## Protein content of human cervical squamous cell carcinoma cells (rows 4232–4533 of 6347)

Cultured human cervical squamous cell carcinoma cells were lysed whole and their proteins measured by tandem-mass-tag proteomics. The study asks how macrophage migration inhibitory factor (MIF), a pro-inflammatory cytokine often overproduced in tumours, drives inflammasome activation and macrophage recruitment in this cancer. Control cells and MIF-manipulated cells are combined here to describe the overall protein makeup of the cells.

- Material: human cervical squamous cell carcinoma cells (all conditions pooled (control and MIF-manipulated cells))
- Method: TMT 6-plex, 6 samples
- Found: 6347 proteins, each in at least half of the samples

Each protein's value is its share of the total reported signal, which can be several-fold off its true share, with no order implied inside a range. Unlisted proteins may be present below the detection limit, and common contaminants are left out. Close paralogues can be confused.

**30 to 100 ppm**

| gene name | protein |
| --- | --- |
| AATF | Protein AATF |
| ABHD11 | sn-1-specific diacylglycerol lipase ABHD11 |
| ABL1 | Tyrosine-protein kinase ABL1 |
| AC012254.2 |  |
| ACAT2 | Acetyl-CoA acetyltransferase, cytosolic |
| ACP6 | Lysophosphatidic acid phosphatase type 6 |
| ACTN2 | Alpha-actinin-2 |
| AK6 | Adenylate kinase isoenzyme 6 |
| AKAP10 | A-kinase anchor protein 10, mitochondrial |
| ALG12 | Dol-P-Man:Man(7)GlcNAc(2)-PP-Dol alpha-1,6-mannosyltransferase |
| ALKBH2 | DNA oxidative demethylase ALKBH2 |
| AP1S1 | AP-1 complex subunit sigma-1A |
| APOE | Apolipoprotein E |
| APOO | MICOS complex subunit MIC26 |
| ARL13B | ADP-ribosylation factor-like protein 13B |
| ARL6IP4 | ADP-ribosylation factor-like protein 6-interacting protein 4 |
| ARRB2 | Beta-arrestin-2 |
| ARRDC1 | Arrestin domain-containing protein 1 |
| ATAD2B | ATPase family AAA domain-containing protein 2B |
| ATAD3B |  |
| ATF7IP | Activating transcription factor 7-interacting protein 1 |
| ATG12 | Ubiquitin-like protein ATG12 |
| ATG2A | Autophagy-related protein 2 homolog A |
| ATP6V1F | V-type proton ATPase subunit F |
| ATXN7L3B | Ataxin-7-like protein 3B |
| BCL2L12 |  |
| BLOC1S2 | Biogenesis of lysosome-related organelles complex 1 subunit 2 |
| BORCS8 | BLOC-1-related complex subunit 8 |
| BRD9 | Bromodomain-containing protein 9 |
| C15orf40 | UPF0235 protein C15orf40 |
| C8orf82 | UPF0598 protein C8orf82 |
| CANT1 | Soluble calcium-activated nucleotidase 1 |
| CASP9 |  |
| CCNB1 | G2/mitotic-specific cyclin-B1 |
| CDCA3 | Cell division cycle-associated protein 3 |
| CDK2AP1 | Cyclin-dependent kinase 2-associated protein 1 |
| CEBPD | CCAAT/enhancer-binding protein delta |
| CENPH | Centromere protein H |
| CENPX | Centromere protein X |
| CHCHD1 | Small ribosomal subunit protein mS37 |
| CHDH | Choline dehydrogenase, mitochondrial |
| CIAO2A | Cytosolic iron-sulfur assembly component 2A |
| CLASP2 |  |
| CLCN5 | H(+)/Cl(-) exchange transporter 5 |
| CLNS1A | Methylosome subunit pICln |
| CNPY4 | Protein canopy homolog 4 |
| COIL | Coilin |
| COMMD3-BMI1 |  |
| COPS8 | COP9 signalosome complex subunit 8 |
| COQ3 | Ubiquinone biosynthesis O-methyltransferase, mitochondrial |
| COQ8A | Atypical kinase COQ8A, mitochondrial |
| CRIPT | Cysteine-rich PDZ-binding protein |
| CRK | Adapter molecule crk |
| CRLF3 | Cytokine receptor-like factor 3 |
| CTDP1 | RNA polymerase II subunit A C-terminal domain phosphatase |
| CWC15 | Spliceosome-associated protein CWC15 homolog |
| DAD1 | Dolichyl-diphosphooligosaccharide--protein glycosyltransferase subunit DAD1 |
| DCAF11 | DDB1- and CUL4-associated factor 11 |
| DDHD2 | Triacylglycerol hydrolase DDHD2 |
| DDX11 | ATP-dependent DNA helicase DDX11 |
| DLX3 | Homeobox protein DLX-3 |
| DMAC2L | ATP synthase subunit s, mitochondrial |
| DMXL1 |  |
| DNAJC17 | DnaJ homolog subfamily C member 17 |
| DOP1B | Protein DOP1B |
| DPH5 | Diphthine methyl ester synthase |
| DPYSL2 |  |
| DYNLT3 |  |
| EAF1 | ELL-associated factor 1 |
| EEF2K | Eukaryotic elongation factor 2 kinase |
| ELL | RNA polymerase II elongation factor ELL |
| EMC3 | ER membrane protein complex subunit 3 |
| EML3 |  |
| ENSA |  |
| ETNK1 |  |
| EXT2 | Exostosin-2 |
| FAHD2A | Oxaloacetate tautomerase FAHD2A, mitochondrial |
| FAM118B | Protein FAM118B |
| FAM162A | Protein FAM162A |
| FASTKD3 | FAST kinase domain-containing protein 3, mitochondrial |
| FBXL20 |  |
| FBXO28 | F-box only protein 28 |
| FBXO3 | F-box only protein 3 |
| FBXO30 | F-box only protein 30 |
| FBXW4 |  |
| FEZ2 | Fasciculation and elongation protein zeta-2 |
| FGD4 |  |
| FO393400.1 |  |
| FRA10AC1 | Protein FRA10AC1 |
| FTL | Ferritin light chain |
| FUNDC2 | FUN14 domain-containing protein 2 |
| GALNT1 | Polypeptide N-acetylgalactosaminyltransferase 1 |
| GIGYF1 | GRB10-interacting GYF protein 1 |
| GLRX5 | Glutaredoxin-related protein 5, mitochondrial |
| GLTP | Glycolipid transfer protein |
| GNG5 | Guanine nucleotide-binding protein G(I)/G(S)/G(O) subunit gamma-5 |
| GPT2 | Alanine aminotransferase 2 |
| GTPBP3 | 5-taurinomethyluridine-[tRNA] synthase subunit GTPB3, mitochondrial |
| H2AC21 | Histone H2A type 2-B |
| HAX1 | HCLS1-associated protein X-1 |
| HEG1 | Protein HEG homolog 1 |
| HELZ2 |  |
| HIF1AN | Hypoxia-inducible factor 1-alpha inhibitor |
| HMG20B | SWI/SNF-related matrix-associated actin-dependent regulator of chromatin subfamily E member 1-related |
| HNRNPCL4 |  |
| HPS6 | BLOC-2 complex member HPS6 |
| HSPB11 |  |
| HTRA2 | Serine protease HTRA2, mitochondrial |
| IFT56 | Intraflagellar transport protein 56 |
| IKBKG | NF-kappa-B essential modulator |
| IMMT | MICOS complex subunit MIC60 |
| INA | Alpha-internexin |
| INPP4A |  |
| INPP5K | Inositol polyphosphate 5-phosphatase K |
| INTS15 | Integrator complex subunit 15 |
| IPO13 | Importin-13 |
| ITPK1 | Inositol-tetrakisphosphate 1-kinase |
| JPT1 | Jupiter microtubule associated homolog 1 |
| KAT2A | Histone acetyltransferase KAT2A |
| KCNK1 | Potassium channel subfamily K member 1 |
| KCNN4 | Intermediate conductance calcium-activated potassium channel protein 4 |
| KCTD10 | BTB/POZ domain-containing adapter for CUL3-mediated RhoA degradation protein 3 |
| KDM6A |  |
| KIF14 | Kinesin-like protein KIF14 |
| KIFC3 | Kinesin-like protein KIFC3 |
| KNOP1 | Lysine-rich nucleolar protein 1 |
| KPNA3 | Importin subunit alpha-4 |
| LLPH | Protein LLP homolog |
| LRCH1 | Leucine-rich repeat and calponin homology domain-containing protein 1 |
| LRRC14 | Leucine-rich repeat-containing protein 14 |
| LRRC8C | Volume-regulated anion channel subunit LRRC8C |
| LRRC8E | Volume-regulated anion channel subunit LRRC8E |
| LY6K | Lymphocyte antigen 6K |
| MAN1A2 | Mannosyl-oligosaccharide 1,2-alpha-mannosidase IB |
| MAP3K7 | Mitogen-activated protein kinase kinase kinase 7 |
| MAP4K3 | Mitogen-activated protein kinase kinase kinase kinase 3 |
| MARCHF5 | E3 ubiquitin-protein ligase MARCHF5 |
| MCOLN1 | Mucolipin-1 |
| MCRIP1 |  |
| MECP2 | Methyl-CpG-binding protein 2 |
| MED25 |  |
| MED29 |  |
| METTL15 | 12S rRNA N(4)-cytidine methyltransferase METTL15 |
| METTL7B |  |
| MIS18A | Protein Mis18-alpha |
| MLX | Max-like protein X |
| MOCS2 | Molybdopterin synthase catalytic subunit |
| MPDU1 | Mannose-P-dolichol utilization defect 1 protein |
| MRPL33 | Large ribosomal subunit protein bL33m |
| MRPL40 | Large ribosomal subunit protein mL40 |
| MRPL53 | Large ribosomal subunit protein mL53 |
| MRPS26 | Small ribosomal subunit protein mS26 |
| MRPS33 | Small ribosomal subunit protein mS33 |
| MRPS35 | Small ribosomal subunit protein mS35 |
| MSL2 | E3 ubiquitin-protein ligase MSL2 |
| MT-ATP8 | ATP synthase F(0) complex subunit 8 |
| MTERF3 | Transcription termination factor 3, mitochondrial |
| MTHFR | Methylenetetrahydrofolate reductase (NADPH) |
| MYO19 | Unconventional myosin-XIX |
| MYORG | Myogenesis-regulating glycosidase |
| NAB1 | NGFI-A-binding protein 1 |
| NDE1 | Nuclear distribution protein nudE homolog 1 |
| NDRG2 | Protein NDRG2 |
| NDUFA2 | NADH dehydrogenase [ubiquinone] 1 alpha subcomplex subunit 2 |
| NDUFA3 | NADH dehydrogenase [ubiquinone] 1 alpha subcomplex subunit 3 |
| NDUFA5 | NADH dehydrogenase [ubiquinone] 1 alpha subcomplex subunit 5 |
| NDUFAF7 | Protein arginine methyltransferase NDUFAF7, mitochondrial |
| NDUFB11 |  |
| NDUFS4 | NADH dehydrogenase [ubiquinone] iron-sulfur protein 4, mitochondrial |
| NFIX | Nuclear factor 1 X-type |
| NFKBIA | NF-kappa-B inhibitor alpha |
| NFRKB | Nuclear factor related to kappa-B-binding protein |
| NHP2 | H/ACA ribonucleoprotein complex subunit 2 |
| NPAT | Protein NPAT |
| NTMT1 | N-terminal Xaa-Pro-Lys N-methyltransferase 1 |
| NUDT15 | Nucleotide triphosphate diphosphatase NUDT15 |
| NUDT16L1 | Tudor-interacting repair regulator protein |
| ORMDL3 | ORM1-like protein 3 |
| PARD3 | Partitioning defective 3 homolog |
| PARG | Poly(ADP-ribose) glycohydrolase |
| PAXIP1 |  |
| PDRG1 | p53 and DNA damage-regulated protein 1 |
| PFN2 | Profilin-2 |
| PHKG2 |  |
| PI4KB |  |
| PISD | Phosphatidylserine decarboxylase proenzyme, mitochondrial |
| PITPNC1 | Cytoplasmic phosphatidylinositol transfer protein 1 |
| PLCD3 | 1-phosphatidylinositol 4,5-bisphosphate phosphodiesterase delta-3 |
| PLEKHO2 | Pleckstrin homology domain-containing family O member 2 |
| PMS1 | PMS1 protein homolog 1 |
| PNISR | Arginine/serine-rich protein PNISR |
| PNPLA4 | Patatin-like phospholipase domain-containing protein 4 |
| POLB | DNA polymerase beta |
| POMP | Proteasome maturation protein |
| PPP1R9B | Neurabin-2 |
| PREPL | Prolyl endopeptidase-like |
| PSMG4 | Proteasome assembly chaperone 4 |
| PTDSS1 | Phosphatidylserine synthase 1 |
| PTGES | Prostaglandin E synthase |
| PTGR3 | Prostaglandin reductase 3 |
| PTPMT1 | Phosphatidylglycerophosphatase and protein-tyrosine phosphatase 1 |
| PUDP | Pseudouridine-5'-phosphatase |
| RABGAP1L | Rab GTPase-activating protein 1-like |
| RBM18 | Probable RNA-binding protein 18 |
| RIDA | 2-iminobutanoate/2-iminopropanoate deaminase |
| RILPL1 | RILP-like protein 1 |
| RNASEH2C | Ribonuclease H2 subunit C |
| RNF214 | RING finger protein 214 |
| RPIA | Ribose-5-phosphate isomerase |
| RPL29 |  |
| RPL38 | Large ribosomal subunit protein eL38 |
| RPS27L |  |
| RPS29 |  |
| RTN3 | Reticulon-3 |
| RYBP | RING1 and YY1-binding protein |
| SCAP | Sterol regulatory element-binding protein cleavage-activating protein |
| SCFD2 | Sec1 family domain-containing protein 2 |
| SDF2 | Stromal cell-derived factor 2 |
| SDHC | Succinate dehydrogenase cytochrome b560 subunit, mitochondrial |
| SEC62 | Translocation protein SEC62 |
| SELENOH | Selenoprotein H |
| SELENOS | Selenoprotein S |
| SENP3 | Sentrin-specific protease 3 |
| SGF29 | SAGA-associated factor 29 |
| SGTB | Small glutamine-rich tetratricopeptide repeat-containing protein beta |
| SHPK | Sedoheptulokinase |
| SHPRH | E3 ubiquitin-protein ligase SHPRH |
| SIRT3 | NAD-dependent protein deacetylase sirtuin-3, mitochondrial |
| SLBP |  |
| SLC25A17 | Peroxisomal membrane protein PMP34 |
| SLC2A13 | Proton myo-inositol cotransporter |
| SLC30A1 | Proton-coupled zinc antiporter SLC30A1 |
| SLC30A5 | Proton-coupled zinc antiporter SLC30A5 |
| SLC46A1 | Proton-coupled folate transporter |
| SLIT1 | Slit homolog 1 protein |
| SMAD2 | Mothers against decapentaplegic homolog 2 |
| SMAP | Small acidic protein |
| SMG8 | Nonsense-mediated mRNA decay factor SMG8 |
| SMG9 | Nonsense-mediated mRNA decay factor SMG9 |
| SMPDL3B | Acid sphingomyelinase-like phosphodiesterase 3b |
| SMYD3 | Histone-lysine N-methyltransferase SMYD3 |
| SNX24 |  |
| SNX3 | Sorting nexin-3 |
| SOWAHC | Ankyrin repeat domain-containing protein SOWAHC |
| SPAG5 | Sperm-associated antigen 5 |
| SRA1 | Steroid receptor RNA activator 1 |
| STK38L | Serine/threonine-protein kinase 38-like |
| STX2 | Syntaxin-2 |
| STX7 | Syntaxin-7 |
| STX8 | Syntaxin-8 |
| TAB1 | TGF-beta-activated kinase 1 and MAP3K7-binding protein 1 |
| TAF1 | Transcription initiation factor TFIID subunit 1 |
| TAF2 | Transcription initiation factor TFIID subunit 2 |
| TAF5 | Transcription initiation factor TFIID subunit 5 |
| TAPBP | Tapasin |
| TCP11L1 |  |
| TDP2 | Tyrosyl-DNA phosphodiesterase 2 |
| TDRKH |  |
| TEX30 | Testis-expressed protein 30 |
| TGIF1 | Homeobox protein TGIF1 |
| TLK1 | Serine/threonine-protein kinase tousled-like 1 |
| TM9SF3 | Transmembrane 9 superfamily member 3 |
| TMA16 |  |
| TMEM167A | Protein kish-A |
| TMEM192 | Transmembrane protein 192 |
| TMEM205 | Transmembrane protein 205 |
| TMEM208 | Transmembrane protein 208 |
| TMEM38B | Trimeric intracellular cation channel type B |
| TMEM63A | Mechanosensitive cation channel TMEM63A |
| TMEM65 | Transmembrane protein 65 |
| TMEM87B | Transmembrane protein 87B |
| TNRC6B | Trinucleotide repeat-containing gene 6B protein |
| TP53RK | EKC/KEOPS complex subunit TP53RK |
| TRAFD1 | TRAF-type zinc finger domain-containing protein 1 |
| TRAPPC13 | Trafficking protein particle complex subunit 13 |
| TRIM4 | E3 ubiquitin-protein ligase TRIM4 |
| TRIM56 | E3 ubiquitin-protein ligase TRIM56 |
| TRMT1 | tRNA (guanine(26)-N(2))-dimethyltransferase |
| TSR3 | 18S rRNA aminocarboxypropyltransferase |
| TTC28 | Tetratricopeptide repeat protein 28 |
| TTC5 | Tetratricopeptide repeat protein 5 |
| UBE2A | Ubiquitin-conjugating enzyme E2 A |
| UBE2C | Ubiquitin-conjugating enzyme E2 C |
| UBE2L6 | Ubiquitin/ISG15-conjugating enzyme E2 L6 |
| UFM1 | Ubiquitin-fold modifier 1 |
| ULK3 | Serine/threonine-protein kinase ULK3 |
| UPRT | Uracil phosphoribosyltransferase homolog |
| UQCC2 |  |
| URI1 | Unconventional prefoldin RPB5 interactor 1 |
| URM1 |  |
| VPS37A | Vacuolar protein sorting-associated protein 37A |
| VPS37B | Vacuolar protein sorting-associated protein 37B |
| VPS8 |  |
| WASHC1 | WASH complex subunit 1 |
| WDR81 | WD repeat-containing protein 81 |
| WIPF2 | WAS/WASL-interacting protein family member 2 |
| XIAP | E3 ubiquitin-protein ligase XIAP |
| ZBTB7A | Zinc finger and BTB domain-containing protein 7A |
| ZFP91 | E3 ubiquitin-protein ligase ZFP91 |
| ZFYVE21 | Zinc finger FYVE domain-containing protein 21 |
| ZNF330 | Zinc finger protein 330 |
| ZNF618 | Zinc finger protein 618 |